## Proteome of resting naive CD4 T cells sorted from mouse lymph nodes (1 to 250 of 1752)

Naive CD4 T cells were sorted from lymph nodes of wild-type mice directly into lysis buffer and analysed by label-free mass spectrometry. They serve as unstimulated controls in a study of the chaperonin CCT in T cell development and activation.

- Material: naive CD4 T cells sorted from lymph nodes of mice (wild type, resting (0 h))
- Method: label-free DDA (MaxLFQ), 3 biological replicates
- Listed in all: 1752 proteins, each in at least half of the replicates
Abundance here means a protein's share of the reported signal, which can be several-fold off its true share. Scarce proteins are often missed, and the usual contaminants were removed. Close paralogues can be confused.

| gene | protein name | share (ppm) |
| --- | --- | --- |
| H4c1 | Histone H4 | 170000 |
| H2bc4/H2bc18/H2bc9/… | Histone H2B type 1-C/E/G | 130000 |
| Actb | Actin, cytoplasmic 1 | 100000 |
| H3c2 | Histone H3.2 | 67000 |
| H2ax | Histone H2AX | 45000 |
| H1-2 | Histone H1.2 | 38000 |
| Myh9 | Myosin-9 | 9400 |
| Coro1a | Coronin-1A | 8900 |
| Eef1a1 | Elongation factor 1-alpha 1 | 8200 |
| Vim | Vimentin | 7000 |
| Eno1 | Alpha-enolase | 7000 |
| Lcp1 | Plastin-2 | 6600 |
| Ppia | Peptidyl-prolyl cis-trans isomerase A | 6400 |
| Hspa8 | Heat shock cognate 71 kDa protein | 6200 |
| Msn | Moesin | 5800 |
| Hsp90ab1 | Heat shock protein HSP 90-beta | 5800 |
| Gapdh | Glyceraldehyde-3-phosphate dehydrogenase | 5700 |
| H1-5 | Histone H1.5 | 5500 |
| H1-4 | Histone H1.4 | 5200 |
| Hmgb1 | High mobility group protein B1 | 4900 |
| Hnrnpa2b1 | Heterogeneous nuclear ribonucleoproteins A2/B1 | 4700 |
| Cfl1 | Cofilin-1 | 4500 |
| Pfn1 | Profilin-1 | 4400 |
| Lmnb1 | Lamin-B1 | 4300 |
| Ywhaz | 14-3-3 protein zeta/delta | 4200 |
| Pkm | Pyruvate kinase PKM | 3800 |
| Actn1 | Alpha-actinin-1 | 3500 |
| Cse1l | Exportin-2 | 3400 |
| Hnrnpa3 | Heterogeneous nuclear ribonucleoprotein A3 | 3300 |
| Atp5f1b | ATP synthase F(1) complex catalytic subunit beta, mitochondrial | 3200 |
| Ldha | L-lactate dehydrogenase A chain | 3200 |
| H2ac20/Hist2h2aa1 | Histone H2A type 2-C | 2900 |
| Mdh1 | Malate dehydrogenase, cytoplasmic | 2800 |
| Atp5f1a | ATP synthase F(1) complex subunit alpha, mitochondrial | 2800 |
| Tpm3 | Tropomyosin alpha-3 chain | 2700 |
| Cotl1 | Coactosin-like protein | 2700 |
| Eef2 | Elongation factor 2 | 2600 |
| Hnrnpu | Heterogeneous nuclear ribonucleoprotein U | 2600 |
| Hmgb2 | High mobility group protein B2 | 2500 |
| Rsf1 | Remodeling and spacing factor 1 | 2500 |
| Anxa6 | Annexin | 2500 |
| Flna | Filamin-A | 2400 |
| Ncl | Nucleolin | 2300 |
| Slc25a5 | ADP/ATP translocase 2 | 2200 |
| Actbl2 | Beta-actin-like protein 2 | 2100 |
| Arhgdib | Rho GDP-dissociation inhibitor 2 | 2000 |
| Rps27a/Uba52/Ubb/… | Ubiquitin-ribosomal protein eS31 fusion protein | 1900 |
| H1-1 | Histone H1.1 | 1900 |
| Cap1 | Adenylyl cyclase-associated protein 1 | 1900 |
| Anp32a | Acidic leucine-rich nuclear phosphoprotein 32 family member A | 1900 |
| Tkt | Transketolase | 1800 |
| Gimap4 | GTPase IMAP family member 4 | 1800 |
| Ttn | Titin | 1700 |
| Anxa2 | Annexin A2 | 1700 |
| Prdx1 | Peroxiredoxin-1 | 1600 |
| Aldoa | Fructose-bisphosphate aldolase A | 1600 |
| Tuba1a/Tuba3a/Tuba8 | Tubulin alpha-1A chain | 1600 |
| Hnrnpm | Heterogeneous nuclear ribonucleoprotein M | 1600 |
| Ran/Rasl2-9 | GTP-binding nuclear protein Ran | 1600 |
| Cct3 | T-complex protein 1 subunit gamma | 1600 |
| Fermt3 | Fermitin family homolog 3 | 1600 |
| Mdh2 | Malate dehydrogenase, mitochondrial | 1500 |
| Macroh2a1 | Core histone macro-H2A.1 | 1500 |
| H2az2/H2az1 | Histone H2A.V | 1500 |
| Samhd1 | Deoxynucleoside triphosphate triphosphohydrolase SAMHD1 | 1500 |
| Actr3 | Actin-related protein 3 | 1400 |
| Pgk1 | Phosphoglycerate kinase 1 | 1300 |
| Cbx3 | Chromobox protein homolog 3 | 1300 |
| Ddx5 | Probable ATP-dependent RNA helicase DDX5 | 1300 |
| Hnrnpk | Heterogeneous nuclear ribonucleoprotein K | 1300 |
| Pdia3 | Protein disulfide-isomerase A3 | 1200 |
| Hspd1 | 60 kDa heat shock protein, mitochondrial | 1200 |
| Arhgdia | Rho GDP-dissociation inhibitor 1 | 1100 |
| Rps9 | Small ribosomal subunit protein uS4 | 1100 |
| Tln1 | Talin-1 | 1100 |
| Npm1 | Nucleophosmin | 1100 |
| Wdr1 | WD repeat-containing protein 1 | 1100 |
| Tmsb4x | Thymosin beta-4 | 1100 |
| Hsp90aa1 | Heat shock protein HSP 90-alpha | 1000 |
| Sfpq | Splicing factor, proline- and glutamine-rich | 1000 |
| Smarcd2 | SWI/SNF-related matrix-associated actin-dependent regulator of chromatin subfamily D member 2 | 1000 |
| Tubb4b/Tubb4a | Tubulin beta-4B chain | 1000 |
| Taldo1 | Transaldolase | 1000 |
| Capzb | F-actin-capping protein subunit beta | 990 |
| Rps3 | Small ribosomal subunit protein uS3 | 990 |
| Rps3a | Small ribosomal subunit protein eS1 | 980 |
| Psme1 | Proteasome activator complex subunit 1 | 960 |
| Lbr | Delta(14)-sterol reductase LBR | 950 |
| Hnrnpf | Heterogeneous nuclear ribonucleoprotein F | 920 |
| Vcp | Transitional endoplasmic reticulum ATPase | 920 |
| Tagln2 | Transgelin-2 | 910 |
| Lta4h | Leukotriene A-4 hydrolase | 900 |
| Aco2 | Aconitate hydratase, mitochondrial | 900 |
| Nme1 | Nucleoside diphosphate kinase A | 880 |
| Uba1 | Ubiquitin-like modifier-activating enzyme 1 | 880 |
| Hnrnpd | Heterogeneous nuclear ribonucleoprotein D | 870 |
| Ptprc | Receptor-type tyrosine-protein phosphatase C | 860 |
| Eif4a1 | Eukaryotic initiation factor 4A-I | 820 |
| Ptma | Prothymosin alpha | 820 |
| Myl12b/Myl9 | Myosin regulatory light chain 12B | 820 |
| Hp1bp3 | Heterochromatin protein 1-binding protein 3 | 820 |
| Set | Protein SET | 820 |
| Hnrnpl | Heterogeneous nuclear ribonucleoprotein L | 810 |
| Sptan1 | Spectrin alpha chain, non-erythrocytic 1 | 810 |
| Akr1b1 | Aldo-keto reductase family 1 member B1 | 810 |
| Pyhin1/Ifi214 | Pyrin and HIN domain-containing protein 1 | 800 |
| Stat1 | Signal transducer and activator of transcription 1 | 790 |
| Actn4 | Alpha-actinin-4 | 780 |
| Sptbn1 | Spectrin beta chain, non-erythrocytic 1 | 770 |
| Myl6 | Myosin light polypeptide 6 | 770 |
| Rack1 | Small ribosomal subunit protein RACK1 | 760 |
| Rps8 | Small ribosomal subunit protein eS8 | 760 |
| Park7 | Parkinson disease protein 7 homolog | 760 |
| Anxa5 | Annexin A5 | 740 |
| Cul3 | Cullin-3 | 740 |
| Hspa5 | Endoplasmic reticulum chaperone BiP | 740 |
| Rps11 | Small ribosomal subunit protein uS17 | 740 |
| Arpc2 | Actin-related protein 2/3 complex subunit 2 | 730 |
| Rplp0 | Large ribosomal subunit protein uL10 | 730 |
| Tmpo | Lamina-associated polypeptide 2, isoforms beta/delta/epsilon/gamma | 730 |
| Nop56 | Nucleolar protein 56 | 730 |
| Hnrnph1 | Heterogeneous nuclear ribonucleoprotein H | 710 |
| Rps2 | Small ribosomal subunit protein uS5 | 710 |
| Ddx39b | Spliceosome RNA helicase Ddx39b | 710 |
| Dhx9 | ATP-dependent RNA helicase A | 710 |
| Srsf1 | Serine/arginine-rich splicing factor 1 | 680 |
| Ahcy | Adenosylhomocysteinase | 680 |
| Rpl3 | Large ribosomal subunit protein uL3 | 680 |
| Rpl12 | Large ribosomal subunit protein uL11 | 670 |
| Sub1 | Activated RNA polymerase II transcriptional coactivator p15 | 660 |
| Hnrnpc | Heterogeneous nuclear ribonucleoproteins C1/C2 | 660 |
| Rpl7a | Large ribosomal subunit protein eL8 | 660 |
| Actr2 | Actin-related protein 2 | 660 |
| Cltc | Clathrin heavy chain 1 | 650 |
| Ifi47 | GTP-binding protein | 640 |
| Ptbp1 | Polypyrimidine tract-binding protein 1 | 640 |
| Rps6 | Small ribosomal subunit protein eS6 | 620 |
| Rpl4 | Large ribosomal subunit protein uL4 | 610 |
| Arpc1b | Actin-related protein 2/3 complex subunit 1B | 610 |
| Rpl18 | Large ribosomal subunit protein eL18 | 610 |
| Calr | Calreticulin | 610 |
| Tpi1 | Triosephosphate isomerase | 600 |
| Rps4x | Small ribosomal subunit protein eS4 | 600 |
| Srsf2 | Serine/arginine-rich splicing factor 2 | 600 |
| Glud1 | Glutamate dehydrogenase 1, mitochondrial | 590 |
| Rpl6 | Large ribosomal subunit protein eL6 | 590 |
| Rpl10a | Large ribosomal subunit protein uL1 | 590 |
| Prdx6 | Peroxiredoxin-6 | 590 |
| Lsp1 | Lymphocyte-specific protein 1 | 580 |
| Sp100 | Nuclear autoantigen Sp-100 | 580 |
| Acaa2 | 3-ketoacyl-CoA thiolase, mitochondrial | 580 |
| Rpl7 | Large ribosomal subunit protein uL30 | 570 |
| Calm1 | Calmodulin | 560 |
| Rpl5 | Large ribosomal subunit protein uL18 | 550 |
| Dpysl2 | Dihydropyrimidinase-related protein 2 | 550 |
| Rac2 | Ras-related C3 botulinum toxin substrate 2 | 550 |
| Gnai2/Gnai1 | Guanine nucleotide-binding protein G(i) subunit alpha-2 | 540 |
| Trim28 | Transcription intermediary factor 1-beta | 540 |
| Ywhae | 14-3-3 protein epsilon | 540 |
| Pcbp1 | Poly(rC)-binding protein 1 | 540 |
| Gsdma/Gsdma2/Gsdma3 | Gasdermin-A | 530 |
| Cct6a | T-complex protein 1 subunit zeta | 530 |
| Hadha | Trifunctional enzyme subunit alpha, mitochondrial | 530 |
| Rpl13 | Large ribosomal subunit protein eL13 | 530 |
| Rpl23a | Large ribosomal subunit protein uL23 | 520 |
| H2-D1/H2-L | H-2 class I histocompatibility antigen, D-B alpha chain | 520 |
| Arhgef1 | Rho guanine nucleotide exchange factor 1 | 510 |
| Hspa9 | Stress-70 protein, mitochondrial | 510 |
| Tubb5 | Tubulin beta-5 chain | 510 |
| Prdx2 | Peroxiredoxin-2 | 510 |
| Rps18 | Small ribosomal subunit protein uS13 | 510 |
| Il16 | Pro-interleukin-16 | 510 |
| Rps19 | Small ribosomal subunit protein eS19 | 510 |
| Rps13 | Small ribosomal subunit protein uS15 | 500 |
| Atic | Bifunctional purine biosynthesis protein ATIC | 500 |
| Cct8 | T-complex protein 1 subunit theta | 500 |
| Psma7/Psma8 | Proteasome subunit alpha type-7 | 500 |
| Gdi2 | Rab GDP dissociation inhibitor beta | 500 |
| Capza1 | F-actin-capping protein subunit alpha-1 | 500 |
| Rps20 | Small ribosomal subunit protein uS10 | 490 |
| Psma6 | Proteasome subunit alpha type-6 | 490 |
| Iqgap1 | Ras GTPase-activating-like protein IQGAP1 | 490 |
| Ezr | Ezrin | 480 |
| Hnrnpa1 | Heterogeneous nuclear ribonucleoprotein A1 | 480 |
| Arg1 | Arginase-1 | 470 |
| Acat1 | Acetyl-CoA acetyltransferase, mitochondrial | 470 |
| Clic1 | Chloride intracellular channel protein 1 | 470 |
| Cs | Citrate synthase, mitochondrial | 470 |
| Nop58 | Nucleolar protein 58 | 470 |
| Stip1 | Stress-induced-phosphoprotein 1 | 460 |
| Rpsa | Small ribosomal subunit protein uS2 | 460 |
| Arpc3 | Actin-related protein 2/3 complex subunit 3 | 460 |
| Nono | Non-POU domain-containing octamer-binding protein | 460 |
| Eif5a | Eukaryotic translation initiation factor 5A-1 | 450 |
| Uqcrc2 | Cytochrome b-c1 complex subunit 2, mitochondrial | 450 |
| Cct2 | T-complex protein 1 subunit beta | 450 |
| Rpl15 | Large ribosomal subunit protein eL15 | 450 |
| Hnrnpab | Heterogeneous nuclear ribonucleoprotein A/B | 450 |
| Cnn2 | Calponin-2 | 450 |
| Lasp1 | LIM and SH3 domain protein 1 | 450 |
| Slc25a3 | Solute carrier family 25 member 3 | 440 |
| Thy1 | Thy-1 membrane glycoprotein | 440 |
| Hspa4 | Heat shock 70 kDa protein 4 | 440 |
| Psme2 | Proteasome activator complex subunit 2 | 440 |
| Fbl | rRNA 2'-O-methyltransferase fibrillarin | 440 |
| Rpl11 | Large ribosomal subunit protein uL5 | 440 |
| Cct5 | T-complex protein 1 subunit epsilon | 440 |
| Sumo2 | Small ubiquitin-related modifier 2 | 430 |
| Rbmxl1/Rbmx | RNA binding motif protein, X-linked-like-1 | 430 |
| Prpf8 | Pre-mRNA-processing-splicing factor 8 | 420 |
| Ctsd | Cathepsin D | 420 |
| Blmh | Bleomycin hydrolase | 420 |
| Pebp1 | Phosphatidylethanolamine-binding protein 1 | 420 |
| Tardbp | TAR DNA-binding protein 43 | 410 |
| Rpl27 | Large ribosomal subunit protein eL27 | 410 |
| Septin7 | Septin-7 | 410 |
| Gpi | Glucose-6-phosphate isomerase | 400 |
| Rpl17 | Large ribosomal subunit protein uL22 | 400 |
| Snrnp200 | U5 small nuclear ribonucleoprotein 200 kDa helicase | 400 |
| Qdpr | Dihydropteridine reductase | 400 |
| P4hb | Protein disulfide-isomerase | 400 |
| Tufm | Elongation factor Tu, mitochondrial | 400 |
| Rhoa/Rhoc | Transforming protein RhoA | 390 |
| Ywhab | 14-3-3 protein beta/alpha | 390 |
| Uqcrc1 | Cytochrome b-c1 complex subunit 1, mitochondrial | 390 |
| Numa1 | Nuclear mitotic apparatus protein 1 | 390 |
| Fubp1 | Far upstream element-binding protein 1 | 380 |
| Sfn | 14-3-3 protein sigma | 380 |
| Ptpn6 | Tyrosine-protein phosphatase non-receptor type 6 | 380 |
| Pgam1 | Phosphoglycerate mutase 1 | 380 |
| Dhx15 | ATP-dependent RNA helicase DHX15 | 380 |
| Rpl18a | Large ribosomal subunit protein eL20 | 370 |
| Rpl14 | Large ribosomal subunit protein eL14 | 370 |
| Arpc4 | Actin-related protein 2/3 complex subunit 4 | 370 |
| Rcc2 | Protein RCC2 | 360 |
| Rps14 | Small ribosomal subunit protein uS11 | 360 |
| Ppp2r5d | Serine/threonine-protein phosphatase 2A 56 kDa regulatory subunit | 360 |
| Ppp1ca | Serine/threonine-protein phosphatase PP1-alpha catalytic subunit | 360 |
| Ddx21 | Nucleolar RNA helicase 2 | 360 |
| Hk1 | Hexokinase-1 | 350 |
| Eef1g | Elongation factor 1-gamma | 350 |
| Rps12 | Small ribosomal subunit protein eS12 | 350 |
| Sun2 | SUN domain-containing protein 2 | 350 |
| Rap1b | Ras-related protein Rap-1b | 340 |
| Serbp1 | SERPINE1 mRNA-binding protein 1 | 340 |
| Sh3bgrl3 | SH3 domain-binding glutamic acid-rich-like protein 3 | 340 |
| Dock2 | Dedicator of cytokinesis protein 2 | 340 |
| Rpl27a | Large ribosomal subunit protein uL15 | 330 |
| Ywhah | 14-3-3 protein eta | 330 |
| Stk4 | Serine/threonine-protein kinase 4 | 330 |

Core histones and cytoplasmic actin dominate, as expected for small, chromatin-rich resting lymphocytes with little cytoplasm. Leukocyte cytoskeletal proteins (Coro1a, Lcp1, Myh9, Msn) and glycolytic enzymes follow.